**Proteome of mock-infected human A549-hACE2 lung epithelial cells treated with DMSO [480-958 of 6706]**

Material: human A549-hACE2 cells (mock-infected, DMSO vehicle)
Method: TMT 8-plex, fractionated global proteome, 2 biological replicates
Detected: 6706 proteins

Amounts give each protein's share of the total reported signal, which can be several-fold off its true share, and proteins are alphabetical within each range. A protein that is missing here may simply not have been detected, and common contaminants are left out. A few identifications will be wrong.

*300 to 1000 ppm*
ABCE1
ACAA2
ACTB
ADH5
AFG3L2
AHCTF1
AHSA1
AIMP1
AKAP13
AKR1C2
ALCAM
ALDH18A1
ALDH9A1
ANKFY1
ANKHD1
ANXA11
ANXA7
AP1G1
AP2A2
AP2M1
AP3B1
APEH
API5
APMAP
ARCN1
ARF1/ARF3
ARHGEF1
ARPC2
ATL3
ATP6V1C1
ATRX
BANF1
BIRC6
BLVRA
BZW1
CAPNS1
CAPRIN1
CAPZB
CARS1
CAVIN1
CD109
CDC42BPB
CNDP2
CORO1C
CPNE3
CRYZ
CS
CTTN
CUL1
CUL3
DARS2
DCTN2
DDX19A
DDX27
DDX6
DECR1
DENND4C
DHX29
DHX30
DKC1
DLD
DLST
DNAJC13
DNAJC7
DNMT1
DOCK5
DSG2
DST
DYNC1LI1
ECHS1
ECPAS
EHBP1
EHD1
EIF2A
EIF2S1
EIF3D
EIF3E
EIF3I
EIF3J
EIF4A3
EIF4B
EIF5A/EIF5AL1/EIF5A2
EML4
EPB41L2
ETFA
ETFB
EXOC5
EXOSC10
FABP5
FARSB
FEN1
FLII
FSCN1
G3BP1
GALNT2
GBF1
GCLC
GDI1
GEMIN5
GFM1
GLRX3
GOLGA3
GPD2
GSS
GSTO1
GTPBP4
HARS1
HCFC1
HEATR1
HECTD1
HNRNPA0
HP1BP3
HSD17B10
HSPA2
HSPB1
HSPBP1
IDH3A
ILF2
IPO4
IPO9
ITGA3
ITGAV
KIF23
KIF4A
KLC1
KNTC1
LACTB2
LAMA5
LAMC1
LAP3
LARP1
LASP1
LIG1
LIMCH1
LMNB2
LRBA
LRRC59
MAGED2
MAPRE1
MAT2A
MDH1
MIA3
MID1
MISP
MPRIP
MTDH
MTREX
MYBBP1A
MYL12A/MYL12B/MYL9
MYL6
MYLK
MYO5A
NAMPT
NAP1L1
NAPA
NAT10
NCOR2
NIBAN2
NIT2
NLRP2
NNMT
NNT
NOP2
NOP56
NPLOC4
NRDC
NSFL1C
NUP133
NUP153
NUP155
NUP205
NUP210
NUP214
NUP98
OAS3
OPA1
OSBP
PAICS
PARP4
PCK2
PCM1
PDCD11
PDHB
PDLIM1
PDS5B
PDXK
PFKM
PLAA
PLIN3
PLOD2
PNP
PNPT1
POLR2B
POR
PPA1
PPA2
PPM1G
PPP1CB
PPP1R12A
PPP2CA
PPP2R2A
PPP5C
PRDX3
PRDX5
PREP
PRPF6
PRRC2C
PSAT1
PSIP1
PSMA1
PSMA6
PSMA7
PSMC4
PSMC6
PSMD11
PSMD13
PSMD4
PSMD6
PSME2
PUF60
RAB11B
RAB5C
RAB6A
RAB7A
RAI14
RALY
RANGAP1
RBM14
RBM28
RBM39
RCC2
RCN2
ROCK1
RPAP3
RPL10A
RPL12
RPL13A
RPL17
RPL23
RPL28
RPL35A
RPL8
RPL9
RPN2
RPS11
RPS12
RPS18
RPS19
RPS24
RPS6
RPS6KA3
RPS8
RRP12
RSL1D1
RTCB
S100A6
SAFB
SAMM50
SARS1
SART3
SCP2
SCRIB
SDHA
SEC23A
SEC23IP
SEC24C
SEC31A
SEPTIN2
SERBP1
SERPINB6
SF3A1
SKP1
SLC25A11
SLC25A13
SLC25A3
SLC27A2
SMARCA1
SMARCC2
SMCHD1
SNX1
SQOR
SRC
SRP54
SRRM2
SRRT
SRSF1
SSBP1
STAT3
STAU1
STRAP
SUCLG2
SUPT5H
SUPT6H
SWAP70
TACC2
TAX1BP1
TCERG1
TCOF1
THOC2
TMOD3
TOP1
TP53BP1
TPM4
TPP2
TRIP11
TUBA4A
TUBB6
TWF1
TXN
UBA6
UBAP2L
UBTF
UFL1
UGP2
UPF1
UQCRB
UQCRC1
UQCRC2
USO1
USP14
UTP20
VAPA
VAT1
VCAN
VDAC3
WARS1
WASHC2C
WASHC5
WDR44
XPO7
YLPM1
YWHAG
YWHAH
ZNF638

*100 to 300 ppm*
ABCC4
ACAT2
ACOT2
ACSL4
ADSL
ADSS2
AGL
AK2
ALDH3A2
APEX1
ARFGEF1
ASNS
ATP5PO
ATXN10
ATXN2L
BCLAF1
BLMH
BUB3
CALD1
CAMK2D
CAPZA1
CD2AP
CDK1
CHORDC1
CLPTM1
CLPX
COPE
COX4I1
CPT1A
CSK
CTNNB1
CYB5R3
DDX18
DDX42
DNAJA2
DNAJB1
DTYMK
EFHD2
EIF3M
EIF5
ERC1
ERLIN2
EXOC4
FADS2
FERMT2
FLOT1
FLOT2
FTO
FTSJ3
FUS
GBE1
GRHPR
HMOX1
HNRNPAB
HNRNPH3
HPRT1
HSPA4L
HTATSF1
IDH3B
IGF2BP3
IMPA1
ITGB5
KDM3B
KLC2
KPNA4
LRRC47
LRRFIP1
MAP7
MARCKS
MRE11
MRPS9
NACA
NAXE
NCAPH
NDUFA9
NOMO1
NOP58
NSDHL
NT5C2
OTUB1
PC
PCYOX1
PEPD
PGM2L1
PLXNB2
PNN
PPID
PPME1
PPP2R5D
PPP4R3A
PRMT5
PRPF19
PRPF40A
PSMA4
PSMA5
PSMD12
PSPC1
PTGES3
PTGR1
RAB10
RAB18
RAB2A
RAB3GAP2
RACGAP1
RAP1B/RAP1BL
RBM25
RCN1
RPA1
RPL11
RPL13
RPL15
RPLP2
RPS13
RPS7
RTN4
RTRAF
RUFY1
SBDS
SEPTIN7
SET/SETSIP
SKIC3
SLC25A24
SNRNP70
SRP14
SRSF6
ST13/ST13P5/ST13P4
STT3A
SUB1
TBCE
TCEA1
TGFBI
THOP1
TKFC
TMED10
TRIM25
TUBA1C
TXNDC5
UACA
UBE2O
UBR5
USP10
USP24
USP47
WNK1
ZFR